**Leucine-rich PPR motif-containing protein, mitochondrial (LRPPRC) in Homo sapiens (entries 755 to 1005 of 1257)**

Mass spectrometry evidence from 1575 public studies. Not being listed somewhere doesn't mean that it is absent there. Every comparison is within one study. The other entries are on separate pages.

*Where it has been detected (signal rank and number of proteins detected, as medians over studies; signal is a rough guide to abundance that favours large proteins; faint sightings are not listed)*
- glioblastoma tumor | #720 of 3100 (1 study)
- intermediate monocytes | #830 of 4100 (1 study)
- oral squamous cell carcinoma tissue | #540 of 1700 (1 study)
- type 1 skeletal muscle fibers | #560 of 1900 (1 study)
- visceral adipose tissue | #620 of 2300 (3 studies, 450 to 760)
- subcutaneous adipose tissue | #720 of 3100 (4 studies, 430 to 1500)
- meninges | #690 of 2800 (2 studies, 410 to 970)
- cortical plate | #670 of 2600 (1 study)
- microglia | #1100 of 7200 (1 study)
- differentiated SH-SY5Y cells | #480 of 1300 (1 study)
- HGEK-16 gingival keratinocytes (Homo sapiens with Aggregatibacter actinomycetemcomitans) | #770 of 3300 (1 study)
- type 2 skeletal muscle fibers | #580 of 1900 (1 study)
- brain | #900 of 4500 (4 studies, 290 to 1000)
- bone marrow reticulocytes | #570 of 1700 (1 study)
- meningioma | #550 of 1600 (2 studies, 350 to 750)
- pheochromocytoma cells | #820 of 3600 (1 study)
- double-positive cells | #1000 of 5800 (1 study)
- lung adenocarcinoma cells | #1200 of 7100 (2 studies, 34 to 2300)
- neurons | #1100 of 5800 (1 study)
- cardiac fibroblasts | #790 of 3200 (2 studies, 420 to 1200)
- epidermis | #670 of 2300 (3 studies, 540 to 770)
- mitral valve | #770 of 3000 (1 study)
- small intestine epithelium | #420 of 890 (1 study)
- MCF7-TR cells | #510 of 1300 (1 study)
- adipose-derived stem cells | #790 of 3100 (1 study)
- HCT-15 cells | #1100 of 5900 (2 studies, 230 to 2000)
- HGEK-16 gingival keratinocytes (Homo sapiens with Aggregatibacter aphrophilus with Aggregatibacter actinomycetemcomitans) | #820 of 3300 (1 study)
- placenta | #660 of 2100 (2 studies, 260 to 1100)
- HGEK-16 gingival keratinocytes | #800 of 3100 (1 study)
- testicular peritubular cells | #740 of 2600 (2 studies, 660 to 820)
- telencephalic organoids | #1100 of 5900 (1 study)
- glomerulus | #780 of 2700 (2 studies, 760 to 800)
- endometrial stromal cells | #530 of 1300 (1 study)
- HGEK-16 gingival keratinocytes (Homo sapiens with Aggregatibacter aphrophilus) | #870 of 3300 (1 study)
- lung | #860 of 3200 (10 studies, middle half 280 to 1300)
- iPSC-derived neural stem cells | #590 of 1500 (1 study)
- mature monocyte-derived dendritic cells (Homo sapiens with human herpesvirus 2) | #940 of 3800 (1 study)
- myoblasts (Homo sapiens with Zika virus) | #880 of 3300 (1 study)
- iPSC-derived neural stem cells (Homo sapiens with Dengue virus) | #600 of 1500 (1 study)
- dorsolateral prefrontal cortex | #830 of 2800 (1 study)
- fibroblastic foci | #820 of 2700 (1 study)
- iPSC-derived neural stem cells (Homo sapiens with Zika virus) | #620 of 1500 (1 study)
- embryo | #550 of 1200 (1 study)
- kidney organoids | #1000 of 3800 (2 studies, 860 to 1200)
- anus | #820 of 2600 (1 study)
- ventricular zone | #830 of 2600 (1 study)
- white matter | #830 of 2600 (5 studies, 210 to 1300)
- aortic smooth muscle cells | #1200 of 5300 (1 study)
- iPSC-derived midbrain dopaminergic neurons | #1400 of 6800 (2 studies, 820 to 1900)
- occipital cortex | #1000 of 3800 (1 study)
- high-grade glioma | #990 of 3500 (2 studies, 780 to 1200)
- olfactory bulb | #930 of 3000 (2 studies, 520 to 1300)
- motor cortex | #940 of 3000 (1 study)
- rectal cancer | #1100 of 4000 (1 study)
- duodenum | #620 of 1300 (2 studies, 600 to 640)
- platelets | #1000 of 3500 (5 studies, 850 to 2500)
- frontal cortex | #1100 of 3900 (4 studies, 210 to 1500)
- mature monocyte-derived dendritic cells | #1100 of 3800 (1 study)
- dermis | #880 of 2500 (2 studies, 630 to 1100)
- HEK293T cells (Homo sapiens with Human immunodeficiency virus 1) | #530 of 890 (1 study)
- teratoma | #1000 of 3400 (1 study)
- olfactory mucosa | #1000 of 3300 (1 study)
- epidermis of skin equivalent | #1100 of 3700 (1 study)
- decidua | #780 of 1900 (1 study)
- mature monocyte-derived dendritic cells (Homo sapiens with human herpesvirus 1) | #1100 of 3800 (1 study)
- pancreatic tumor stroma | #790 of 1900 (1 study)
- cerebellum | #1100 of 3700 (5 studies, 130 to 1200)
- sensorimotor cortex | #1000 of 3200 (1 study)
- brainstem | #1200 of 4000 (1 study)
- urinary bladder | #1000 of 3100 (2 studies, 890 to 1200)
- vertebral bone marrow | #540 of 760 (1 study)
- tonsil | #1200 of 3600 (2 studies, 1000 to 1300)
- cerebellar cortex | #760 of 1500 (1 study)
- cartilage chondrocytes | #1100 of 3100 (1 study)
- maternal-fetal contact region | #690 of 1200 (1 study)
- temporal lobe | #1200 of 3800 (1 study)
- uterosacral ligament | #590 of 870 (1 study)
- middle temporal gyrus | #1200 of 3200 (1 study)
- olfactory neuroepithelial cells | #1100 of 2900 (1 study)
- ovary | #1200 of 3600 (2 studies, 1200 to 1300)
- endometrial organoids | #680 of 1100 (1 study)
- iPSC-derived skeletal muscle cells | #720 of 1200 (1 study)
- alveoli | #790 of 1400 (1 study)
- CD8+ T cell clones | #1200 of 2800 (1 study)
- trigeminal ganglion | #1100 of 2300 (1 study)
- parietal cortex | #1400 of 3700 (1 study)
- appendix | #1000 of 2000 (1 study)
- amygdala | #960 of 1700 (1 study)
- infrarenal aorta | #1100 of 2300 (1 study)
- carotid artery | #1100 of 2200 (1 study)
- lung alveoli | #990 of 1700 (1 study)
- lung airway cells | #940 of 1500 (1 study)
- seminal vesicle | #1100 of 1800 (1 study)
- articular chondrocytes | #2100 of 7200 (1 study)
- gingiva | #960 of 1400 (1 study)
- sputum | #1200 of 2200 (2 studies, 840 to 1600)
- carotid atherosclerotic plaque | #1800 of 4400 (1 study)
- OE19 cells | #1500 of 3200 (1 study)
- mural thrombus | #1200 of 1700 (1 study)
- circulating osteoprogenitor cells | #1600 of 2900 (1 study)
- gingival crevicular fluid (Homo sapiens with microbial community) | #1500 of 2500 (1 study)
- blood neutrophils | #1900 of 4000 (7 studies, 820 to 2500)
- sperm | #2300 of 5000 (5 studies, 1400 to 3200)
- medulla oblongata | #1800 of 2900 (1 study)
- femoral artery | #2000 of 3600 (1 study)
- neutrophils | #1900 of 3000 (4 studies, 1700 to 2900)

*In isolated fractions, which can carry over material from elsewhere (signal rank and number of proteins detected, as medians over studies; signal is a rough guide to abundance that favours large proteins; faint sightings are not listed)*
- SH-SY5Y cells, mitochondria | #2 of 3000 (1 study)
- HepG2 cells, mitochondria | #2 of 1700 (1 study)
- KU812 cells, RNA-binding proteome | #2 of 1400 (1 study)
- U2OS cells, mitochondria | #4 of 2100 (1 study)
- K562 cells, mitochondria | #5 of 3100 (1 study)
- MOLM-13 cells, mitochondria | #5 of 2100 (1 study)
- PC-3 cells, membranes | #9 of 4600 (1 study)
- K562 cells, NP-40-soluble fraction | #14 of 5400 (1 study)
- K562 cells, lysosomal insoluble fraction | #13 of 3600 (1 study)
- iPSC-derived cortical neurons, insoluble fraction | #13 of 3200 (1 study)
- K562 cells, lysosomes | #15 of 3700 (1 study)
- HEK293 cells, mitochondria | #16 of 2900 (7 studies, 7 to 320)
- pancreatic cancer cell lines, nucleus | #16 of 2800 (1 study)
- metastatic melanoma tissue, extracellular vesicles | #38 of 6000 (1 study)
- SHEP21N cells, membranes | #28 of 3200 (1 study)
- HAP1 cells, mitochondria | #26 of 2700 (1 study)
- K562 cells, mitochondria soluble fraction | #24 of 2200 (1 study)
- fibroblasts, organelles | #48 of 6700 (1 study)
- fibroblasts, organelles (Homo sapiens with Murine respirovirus) | #57 of 6700 (1 study)
- MCF7 cells, membrane and organelle fraction | #30 of 1800 (1 study)
- C-33 A cells, cytoplasm | #35 of 2300 (1 study)
- MIA PaCa-2 cells, membranes | #37 of 2300 (1 study)
- Huh7 cells, cytoplasm | #59 of 5700 (1 study)
- HCT116 cells, mitochondria | #34 of 1900 (2 studies, 16 to 52)
- angular gyrus, sarkosyl-insoluble fraction | #75 of 7500 (1 study)
- U2OS cells, SDS-insoluble fraction | #29 of 1000 (1 study)
- HEK293T cells, mitochondria | #50 of 2800 (3 studies, 30 to 51)
- induced pluripotent stem cells, mitochondria-enriched membranes | #56 of 3300 (1 study)
- HAP1 cells, nucleus | #49 of 2400 (1 study)
- LAPC-4 cells, extracellular vesicles | #76 of 5600 (1 study)
- RPE1 cells, chromatin | #71 of 4600 (1 study)
- Jurkat cells, nucleus | #46 of 1900 (1 study)
- HEK293 cells, soluble fraction | #70 of 4300 (1 study)
- T47D cells, mitochondria | #49 of 2100 (1 study)
- fibroblasts, nucleus | #88 of 6600 (1 study)
- U2OS cells, mitochondria-enriched membranes | #68 of 3900 (1 study)
- retinal pigment epithelium, mitochondria-enriched fraction | #71 of 4100 (1 study)
- fibroblasts, nucleus (Homo sapiens with Murine respirovirus) | #91 of 6600 (1 study)
- brain, sarkosyl-insoluble fraction | #56 of 2500 (1 study)
- cerebral cortex, synaptoneurosomes | #84 of 5400 (1 study)
- HEK293T cells, mitoribosomes | #28 of 580 (1 study)
- HCT116 cells, cytoplasm | #64 of 3000 (2 studies, 19 to 110)
- adipocytes, mitochondria | #54 of 2000 (1 study)
- lung adenocarcinoma cell lines, membranes | #57 of 2200 (1 study)
- HEK293T cells, FUS droplets | #60 of 2400 (1 study)
- Caco-2 cells, membranes | #66 of 2600 (1 study)
- HCT116 cells, membranes | #77 of 3100 (2 studies, 30 to 120)
- MCF-12F cells, mitochondria | #65 of 2100 (1 study)
- fibroblasts, mitochondria | #71 of 2300 (1 study)
- plasma cells, cell surface | #88 of 3500 (1 study)
- glioblastoma cells, mitochondria-associated membranes | #130 of 7500 (1 study)
- U2OS cells, mitochondrial membranes | #92 of 3600 (1 study)
- kidney tubulointerstitium, extracellular matrix-enriched fraction | #61 of 1500 (1 study)
- BV-173 cells, cell surface | #80 of 2500 (1 study)
- AMO-1 cells, cell surface | #87 of 2600 (3 studies, 81 to 110)
- kidney organoids, cellular fraction | #110 of 4100 (1 study)
- PNT2 cells, membranes | #98 of 3000 (1 study)
- HT-1197 cells, amyloid fraction | #70 of 1500 (1 study)
- HEK293 cells, nucleoplasm | #110 of 3700 (2 studies)
- HCT116 cells, nucleus | #100 of 3100 (4 studies, 25 to 600)
- RPMI 8226 cells, cell surface | #100 of 2900 (2 studies, 83 to 120)
- MDA-MB-231 cells, mitochondria | #91 of 2100 (1 study)
- pancreatic cancer cell lines, cell surface | #130 of 3600 (1 study)
- substantia nigra pars compacta, neuromelanin granules | #77 of 1200 (1 study)
- HL-60 cells, nucleus | #82 of 1300 (1 study)
- U2OS cells, microtubule-enriched residue | #120 of 2800 (1 study)
- MM.1S cells, cell surface | #120 of 2900 (1 study)
- stomach, ultrafiltrate below 10 kDa | #96 of 1700 (1 study)
- umbilical vein endothelial cells, mitochondria | #130 of 2900 (1 study)
- NCI-H358 cells in decellularized lung scaffold, extracellular matrix extract (Homo sapiens with Rattus norvegicus) | #130 of 3000 (1 study)
- spinal cord, synaptoneurosomes | #180 of 5500 (1 study)
- H1299 cells, nuclear inclusions | #140 of 3300 (1 study)
- NCCIT cells, membranes | #150 of 3400 (1 study)
- RS4;11 cells, cell surface | #140 of 2600 (1 study)
- cerebral cortex, insoluble fraction | #92 of 1200 (1 study)
- EBV B lymphoblastoid cells, cell surface | #140 of 2700 (1 study)
- SK-BR-3 cells, membranes | #140 of 2500 (1 study)
- kidney organoids, extracellular matrix | #170 of 3500 (1 study)
- fetal cortex cerebroids, insoluble extracellular matrix fraction | #140 of 2500 (1 study)
- NCI-H358 tumoroids, extracellular matrix extract | #150 of 2500 (1 study)
- HEK293F cells, microsomes | #180 of 3500 (1 study)
- HEK293T cells, gel filtration complex fractions | #120 of 1500 (1 study)
- HEK293T cells, polyG inclusions | #69 of 520 (1 study)
- HD-MB03 cells, nucleus | #140 of 2200 (1 study)
- umbilical vein endothelial cells, mitochondria (Homo sapiens with Acinetobacter baumannii) | #160 of 2600 (1 study)
- kidney tubulointerstitium, cellular fraction | #140 of 2000 (1 study)
- IMR-90 cells, insoluble fraction | #280 of 7300 (1 study)
- L363 cells, cell surface | #180 of 3000 (1 study)
- liver, mitochondria | #72 of 480 (1 study)
- KG-1a cells, SMA-resistant membranes | #180 of 2700 (1 study)
- HEK293T cells, lysosomes | #180 of 2700 (1 study)
- cerebral cortex, sarkosyl-insoluble fraction | #150 of 1800 (1 study)
- K562 cells, mitochondria insoluble fraction | #190 of 2700 (1 study)
- glomerulus, cellular fraction | #170 of 2300 (1 study)
- trophectoderm stem cells, nanovesicles | #170 of 2100 (1 study)
- SUP-B15 cells, cell surface | #180 of 2300 (1 study)
- ARH-77 cells, cell surface | #190 of 2500 (1 study)
- angular gyrus, Sarkosyl-soluble fraction | #240 of 4000 (1 study)
- KOPN-8 cells, cell surface | #180 of 2100 (1 study)
- BEL-1 cells, cell surface | #190 of 2300 (1 study)
- MCF7 cells, nucleus | #120 of 980 (1 study)
- BLaER1 cells, chromatin | #280 of 4800 (1 study)
- MIA PaCa-2 cells, soluble fraction | #180 of 2000 (1 study)
- SEM cells, cell surface | #200 of 2400 (1 study)
- H1703 cells, culture medium | #140 of 1100 (1 study)
- liver, low-speed pellet | #260 of 3600 (1 study)
- PC-3 cells, extracellular vesicles | #260 of 3600 (1 study)
- RT4 cells, amyloid fraction | #160 of 1300 (1 study)
- KBM-7 cells, chromatin | #240 of 3200 (1 study)
- glomerulus, extracellular matrix-enriched fraction | #140 of 1100 (1 study)
- skin, amyloid fibril extract | #190 of 1900 (1 study)
- REH cells, cell surface | #220 of 2300 (1 study)
- HUVEC, extracellular matrix deposit | #190 of 1700 (1 study)
- naive pluripotent stem cells, chromatin | #350 of 5600 (1 study)
- brain microvessels, microvessels | #190 of 1600 (1 study)
- skeletal muscle, mitochondria-enriched fraction | #160 of 1100 (1 study)
- TOM-1 cells, cell surface | #230 of 2300 (1 study)
- foreskin fibroblasts, cytoplasm | #370 of 5900 (1 study)
- H69AR cells, membranes | #140 of 830 (1 study)
- BEAS-2B cells, cytoplasm | #310 of 3800 (1 study)
- HEK293 cells, chromatin | #340 of 4500 (1 study)
- fibroblasts, mitochondria-enriched membranes | #290 of 3100 (1 study)
- MCF-7 cells, extracellular vesicles | #240 of 2100 (1 study)
- trophectoderm stem cells, cell surface | #170 of 1000 (1 study)
- HEK293 cells, exported nanoparticle-condensate complexes | #270 of 2500 (1 study)
- T128 cells, cell surface | #280 of 2800 (1 study)
- HBEC34-KT cells, culture medium | #380 of 5000 (1 study)
- H522 cells, culture medium | #200 of 1300 (1 study)
- SiHa cells, cytoplasm | #260 of 2200 (1 study)
- DOK cells, migrasomes | #270 of 2300 (1 study)
- cerebral cortex, microvessels | #440 of 6100 (1 study)
- endometrial tumor, extracellular vesicles | #170 of 900 (1 study)
- HEK293T cells, microsomes | #460 of 6400 (1 study)
- substantia nigra, synaptosomes | #190 of 1100 (1 study)
- Ewing sarcoma xenograft tumors, plasma membrane (Homo sapiens with Mus musculus) | #260 of 1800 (1 study)
- fetal cortex cerebroids, cellular CHAPS-soluble fraction | #320 of 2700 (1 study)
- dermal fibroblasts, extracellular matrix | #230 of 1400 (1 study)
- LNCaP cells, extracellular vesicles | #390 of 3800 (1 study)
- melanoma cells, 40S ribosomal subunits | #140 of 460 (1 study)
- U2OS cells, nucleus | #360 of 3100 (1 study)
- Huh7 cells, nucleus | #430 of 4200 (1 study)
- RPE1 cells, DNA-protein cross-links | #320 of 2200 (1 study)
- P493-6 cells, membranes | #360 of 2700 (1 study)
- MDA-MB-231 cells, membranes | #460 of 4300 (1 study)
- breast cancer bone metastatic cells, Dact1 condensates | #240 of 1100 (1 study)